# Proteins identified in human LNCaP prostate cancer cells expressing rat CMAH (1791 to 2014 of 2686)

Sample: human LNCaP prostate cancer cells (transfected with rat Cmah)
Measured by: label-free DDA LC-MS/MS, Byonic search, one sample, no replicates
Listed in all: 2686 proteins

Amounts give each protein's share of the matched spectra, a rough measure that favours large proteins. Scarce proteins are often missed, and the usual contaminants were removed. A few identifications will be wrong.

DNA-directed RNA polymerases I and III subunit RPAC2 (POLR1D): 0.014%; Prostaglandin E synthase 3 (PTGES3): 0.014%; SWI/SNF-related matrix-associated actin-dependent regulator of chromatin subfamily E member 1 (SMARCE1): 0.014%; Adapter molecule crk (CRK): 0.014%; NADH dehydrogenase [ubiquinone] iron-sulfur protein 6, mitochondrial (NDUFS6): 0.014%; Bleomycin hydrolase (BLMH): 0.014%; Mitochondrial import receptor subunit TOM22 homolog (TOMM22): 0.014%; V-type proton ATPase subunit G 1 (ATP6V1G1): 0.014%; TLC domain-containing protein 1 (TLCD1): 0.014%; THUMP domain-containing protein 1 (THUMPD1): 0.014%; Selenide, water dikinase 1 (SEPHS1): 0.014%; Chromatin target of PRMT1 protein (CHTOP): 0.014%; N-acylethanolamine-hydrolyzing acid amidase (NAAA): 0.014%; Vesicle transport protein SEC20 (BNIP1): 0.014%; Ribosomal RNA small subunit methyltransferase NEP1 (EMG1): 0.014%; NADH dehydrogenase [ubiquinone] 1 beta subcomplex subunit 8, mitochondrial (NDUFB8): 0.014%; 28 kDa heat- and acid-stable phosphoprotein (PDAP1): 0.014%; Peptide deformylase, mitochondrial (PDF): 0.014%; Saccharopine dehydrogenase-like oxidoreductase (SCCPDH): 0.014%; HIG1 domain family member 1A, mitochondrial (HIGD1A): 0.014%; Nucleoplasmin-3 (NPM3): 0.014%; Elongin-C (ELOC): 0.014%; MICOS complex subunit MIC26 (APOO): 0.014%; E3 ubiquitin-protein ligase MARCHF5 (MARCHF5): 0.014%; Farnesyl pyrophosphate synthase (FDPS): 0.014%; Large ribosomal subunit protein uL2m (MRPL2): 0.014%.
Small glutamine-rich tetratricopeptide repeat-containing protein alpha (SGTA): 0.014%; Tandem C2 domains nuclear protein (TC2N): 0.014%; Small ribosomal subunit protein uS12 (RPS23): 0.014%; Transmembrane protein 106B (TMEM106B): 0.014%; AP-2 complex subunit alpha-1 (AP2A1): 0.014%; Patatin-like phospholipase domain-containing protein 6 (PNPLA6): 0.014%; Probable proline--tRNA ligase, mitochondrial (PARS2): 0.014%; SEC23-interacting protein (SEC23IP): 0.014%; V-type proton ATPase 116 kDa subunit a 2 (ATP6V0A2): 0.014%; Transmembrane protein 126A (TMEM126A): 0.014%; Glutamyl-tRNA(Gln) amidotransferase subunit A, mitochondrial (QRSL1): 0.014%; Inositol monophosphatase 1 (IMPA1): 0.014%; Bystin (BYSL): 0.014%; Axin interactor, dorsalization-associated protein (AIDA): 0.014%; Mitotic checkpoint protein BUB3 (BUB3): 0.014%; Ribosomal RNA-processing protein 8 (RRP8): 0.014%; C-terminal-binding protein 1 (CTBP1): 0.014%; Ran-specific GTPase-activating protein (RANBP1): 0.014%; Acyl-CoA-binding domain-containing protein 5 (ACBD5): 0.014%; Retinoid-inducible serine carboxypeptidase (SCPEP1): 0.014%; Lipolysis-stimulated lipoprotein receptor (LSR): 0.014%; Glutaredoxin-related protein 5, mitochondrial (GLRX5): 0.014%; Acyl-coenzyme A synthetase ACSM3, mitochondrial (ACSM3): 0.014%; Small ribosomal subunit protein mS26 (MRPS26): 0.014%; Syntaxin-binding protein 2 (STXBP2): 0.014%; Prostaglandin reductase 1 (PTGR1): 0.014%.
Phosphoacetylglucosamine mutase (PGM3): 0.014%; 14 kDa phosphohistidine phosphatase (PHPT1): 0.014%; pre-mRNA 3' end processing protein WDR33 (WDR33): 0.014%; Ester hydrolase C11orf54 (C11orf54): 0.014%; Calumenin (CALU): 0.014%; ER membrane protein complex subunit 4 (EMC4): 0.014%; Nucleoporin p58/p45 (NUP58): 0.014%; Protein sel-1 homolog 1 (SEL1L): 0.014%; Clusterin (CLU): 0.014%; Piezo-type mechanosensitive ion channel component 1 (PIEZO1): 0.014%; Enoyl-[acyl-carrier-protein] reductase, mitochondrial (MECR): 0.014%; Calcium uptake protein 2, mitochondrial (MICU2): 0.014%; Synapse-associated protein 1 (SYAP1): 0.014%; Pre-mRNA 3'-end-processing factor FIP1 (FIP1L1): 0.014%; ATP-binding cassette sub-family D member 1 (ABCD1): 0.014%; Transcriptional repressor p66-beta (GATAD2B): 0.014%; Occludin (OCLN): 0.014%; Syntenin-1 (SDCBP): 0.014%; Golgi resident protein GCP60 (ACBD3): 0.014%; Tubulin gamma-1 chain (TUBG1): 0.014%; Phosphatidylinositol-binding clathrin assembly protein (PICALM): 0.014%; Alpha-centractin (ACTR1A): 0.014%; Ubiquinone biosynthesis protein COQ9, mitochondrial (COQ9): 0.014%; Large ribosomal subunit protein uL10m (MRPL10): 0.014%; Jupiter microtubule associated homolog 2 (JPT2): 0.014%; Protein phosphatase 1 regulatory subunit 14B (PPP1R14B): 0.014%.
Suppressor of SWI4 1 homolog (PPAN): 0.014%; Golgi-specific brefeldin A-resistance guanine nucleotide exchange factor 1 (GBF1): 0.014%; GTPase Era, mitochondrial (ERAL1): 0.014%; Polyisoprenoid diphosphate/phosphate phosphohydrolase PLPP6 (PLPP6): 0.014%; Protein MAK16 homolog (MAK16): 0.014%; Superkiller complex protein 8 (SKIC8): 0.014%; Anamorsin (CIAPIN1): 0.014%; Tubulin-folding cofactor B (TBCB): 0.014%; 5-formyltetrahydrofolate cyclo-ligase (MTHFS): 0.014%; Nuclear autoantigenic sperm protein (NASP): 0.014%; Protein phosphatase 1G (PPM1G): 0.014%; Coiled-coil domain-containing protein 90B, mitochondrial (CCDC90B): 0.014%; LEM domain-containing protein 2 (LEMD2): 0.014%; SWI/SNF-related matrix-associated actin-dependent regulator of chromatin subfamily D member 2 (SMARCD2): 0.014%; Target of Myb1 membrane trafficking protein (TOM1): 0.014%; Probable proton-coupled zinc antiporter SLC30A4 (SLC30A4): 0.014%; Replication protein A 32 kDa subunit (RPA2): 0.014%; Regulation of nuclear pre-mRNA domain-containing protein 1B (RPRD1B): 0.014%; Peroxisomal acyl-coenzyme A oxidase 3 (ACOX3): 0.014%; Reticulon-3 (RTN3): 0.014%; Sphingomyelin phosphodiesterase (SMPD1): 0.014%; Small ribosomal subunit protein bS1m (MRPS28): 0.014%; Alpha-galactosidase A (GLA): 0.014%; Nucleolar GTP-binding protein 2 (GNL2): 0.014%; Eukaryotic translation initiation factor 3 subunit K (EIF3K): 0.014%; Calcium-transporting ATPase type 2C member 1 (ATP2C1): 0.014%.
Adenylosuccinate lyase (ADSL): 0.014%; N(G),N(G)-dimethylarginine dimethylaminohydrolase 1 (DDAH1): 0.014%; Eukaryotic translation initiation factor 3 subunit J (EIF3J): 0.014%; DNA ligase 3 (LIG3): 0.014%; Mitochondrial import inner membrane translocase subunit Tim13 (TIMM13): 0.014%; Succinate-semialdehyde dehydrogenase, mitochondrial (ALDH5A1): 0.014%; Casein kinase I isoform alpha (CSNK1A1): 0.014%; Ribonucleoside-diphosphate reductase subunit M2 B (RRM2B): 0.014%; Eukaryotic translation initiation factor 4B (EIF4B): 0.014%; CCR4-NOT transcription complex subunit 1 (CNOT1): 0.014%; Replication factor C subunit 1 (RFC1): 0.014%; Cytosolic purine 5'-nucleotidase (NT5C2): 0.014%; Dolichyl-phosphate beta-glucosyltransferase (ALG5): 0.014%; m7GpppX diphosphatase (DCPS): 0.014%; Eukaryotic translation initiation factor 3 subunit H (EIF3H): 0.014%; Band 4.1-like protein 5 (EPB41L5): 0.014%; Coatomer subunit gamma-2 (COPG2): 0.014%; Nck-associated protein 1 (NCKAP1): 0.014%; Ribosome maturation protein SBDS (SBDS): 0.014%; Transcription factor BTF3 homolog 4 (BTF3L4): 0.014%; Integrin alpha-6 (ITGA6): 0.014%; Transcriptional regulator ATRX (ATRX): 0.014%; Required for meiotic nuclear division protein 1 homolog (RMND1): 0.014%; cAMP-dependent protein kinase type I-alpha regulatory subunit (PRKAR1A): 0.014%; Transmembrane protein 70, mitochondrial (TMEM70): 0.014%; Kunitz-type protease inhibitor 2 (SPINT2): 0.014%.
Torsin-1A-interacting protein 2 (TOR1AIP2): 0.014%; Ferritin heavy chain (FTH1): 0.014%; Paired amphipathic helix protein Sin3a (SIN3A): 0.014%; Chromobox protein homolog 8 (CBX8): 0.014%; GDP-L-fucose synthase (GFUS): 0.014%; Metaxin-3 (MTX3): 0.014%; Protein KRI1 homolog (KRI1): 0.014%; Peroxisomal biogenesis factor 3 (PEX3): 0.014%; von Willebrand factor A domain-containing protein 8 (VWA8): 0.014%; AP2-associated protein kinase 1 (AAK1): 0.014%; Ladinin-1 (LAD1): 0.014%; Casein kinase II subunit beta (CSNK2B): 0.014%; Small ribosomal subunit protein mS25 (MRPS25): 0.014%; Negative elongation factor E (NELFE): 0.014%; Endoplasmic reticulum lectin 1 (ERLEC1): 0.014%; Histone-lysine N-methyltransferase EHMT1 (EHMT1): 0.014%; Sideroflexin-4 (SFXN4): 0.014%; Cytochrome c oxidase assembly protein COX20, mitochondrial (COX20): 0.014%; GDH/6PGL endoplasmic bifunctional protein (H6PD): 0.014%; InaD-like protein (PATJ): 0.014%; Brefeldin A-inhibited guanine nucleotide-exchange protein 3 (ARFGEF3): 0.014%; NADH dehydrogenase [ubiquinone] 1 alpha subcomplex assembly factor 3 (NDUFAF3): 0.014%; Neuropilin-1 (NRP1): 0.014%; Outer mitochondrial transmembrane helix translocase (ATAD1): 0.014%; Alpha-taxilin (TXLNA): 0.014%; Protein phosphatase 3 catalytic subunit alpha (PPP3CA): 0.014%.
Zinc phosphodiesterase ELAC protein 2 (ELAC2): 0.014%; Uroporphyrinogen decarboxylase (UROD): 0.014%; S-adenosylmethionine synthase isoform type-2 (MAT2A): 0.014%; Actin-related protein 2/3 complex subunit 1A (ARPC1A): 0.014%; Glutaredoxin-3 (GLRX3): 0.014%; Eukaryotic translation initiation factor 5 (EIF5): 0.014%; Ubiquitin carboxyl-terminal hydrolase isozyme L3 (UCHL3): 0.014%; Transmembrane protein 192 (TMEM192): 0.014%; Transcription elongation factor A protein 1 (TCEA1): 0.014%; Arylsulfatase A (ARSA): 0.014%; Phosphatidylinositol transfer protein alpha isoform (PITPNA): 0.011%; Signal peptidase complex catalytic subunit SEC11C (SEC11C): 0.011%; Helicase-like transcription factor (HLTF): 0.011%; Small acidic protein (SMAP): 0.011%; Adaptin ear-binding coat-associated protein 1 (NECAP1): 0.011%; Receptor expression-enhancing protein 6 (REEP6): 0.011%; Actin-histidine N-methyltransferase (SETD3): 0.011%; Phytanoyl-CoA dioxygenase, peroxisomal (PHYH): 0.011%; Calpastatin (CAST): 0.011%; PDZ and LIM domain protein 1 (PDLIM1): 0.011%; Nucleolar protein 10 (NOL10): 0.011%; Protein phosphatase 1 regulatory subunit 12A (PPP1R12A): 0.011%; Argininosuccinate synthase (ASS1): 0.011%; Prefoldin subunit 3 (VBP1): 0.011%; Glucose-6-phosphate exchanger SLC37A4 (SLC37A4): 0.011%; RRP15-like protein (RRP15): 0.011%.
CLIP-associating protein 2 (CLASP2): 0.011%; ADP-ribosylation factor 5 (ARF5): 0.011%; Clathrin light chain B (CLTB): 0.011%; (E3-independent) E2 ubiquitin-conjugating enzyme (UBE2O): 0.011%; E3 ubiquitin-protein ligase RING1 (RING1): 0.011%; Mitochondrial import inner membrane translocase subunit Tim29 (TIMM29): 0.011%; CD2-associated protein (CD2AP): 0.011%; ATPase family AAA domain-containing protein 2B (ATAD2B): 0.011%; Protein S100-A8 (S100A8): 0.011%; Epidermal growth factor receptor substrate 15-like 1 (EPS15L1): 0.011%; Apolipoprotein E (APOE): 0.011%; Centrin-2 (CETN2): 0.011%; Cathepsin Z (CTSZ): 0.011%; A disintegrin and metalloproteinase with thrombospondin motifs 1 (ADAMTS1): 0.011%; MYND-type zinc finger-containing chromatin reader ZMYND8 (ZMYND8): 0.011%; Translation machinery-associated protein 16 (TMA16): 0.011%; Inactive hydroxysteroid dehydrogenase-like protein 1 (HSDL1): 0.011%; Galectin-7 (LGALS7): 0.011%; Queuine tRNA-ribosyltransferase catalytic subunit 1 (QTRT1): 0.011%; V-type proton ATPase subunit E 1 (ATP6V1E1): 0.011%; Arfaptin-1 (ARFIP1): 0.011%; 14-3-3 protein eta (YWHAH): 0.011%; Peptidyl-prolyl cis-trans isomerase G (PPIG): 0.011%; Tether containing UBX domain for GLUT4 (ASPSCR1): 0.011%; Proto-oncogene tyrosine-protein kinase Src (SRC): 0.011%; Alpha-1,3-mannosyl-glycoprotein 2-beta-N-acetylglucosaminyltransferase (MGAT1): 0.011%.
ATP synthase subunit s, mitochondrial (DMAC2L): 0.011%; Ras-related protein Rab-13 (RAB13): 0.011%; Synaptosomal-associated protein 23 (SNAP23): 0.011%; Transforming protein RhoA (RHOA): 0.011%; Protein S100-A11 (S100A11): 0.011%; TBC1 domain family member 15 (TBC1D15): 0.011%; 5'-nucleotidase domain-containing protein 1 (NT5DC1): 0.011%; Tyrosine-protein phosphatase non-receptor type 11 (PTPN11): 0.011%; Exocyst complex component 4 (EXOC4): 0.011%; Secretory carrier-associated membrane protein 4 (SCAMP4): 0.011%; Ubiquitin-protein ligase E3C (UBE3C): 0.011%; Caldesmon (CALD1): 0.011%; RNA-binding protein 12B (RBM12B): 0.011%; GDP-fucose protein O-fucosyltransferase 1 (POFUT1): 0.011%; ATP-dependent DNA/RNA helicase DHX36 (DHX36): 0.011%; tRNA (guanine(27)-N(2))-dimethyltransferase (TRMT1L): 0.011%.